zfr2 Zinc finger RNA-binding protein in Danio rerio [A0A8M1RL31]

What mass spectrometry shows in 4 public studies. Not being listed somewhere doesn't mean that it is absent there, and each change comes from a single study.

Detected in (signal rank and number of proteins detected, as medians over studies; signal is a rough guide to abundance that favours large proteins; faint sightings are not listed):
• liver  no. 2000 of 5200 (1 study)
• PAC2 cells  no. 2900 of 6400 (1 study)
• atrium  no. 3400 of 5300 (1 study)
• embryo  no. 4400 of 7700 (1 study)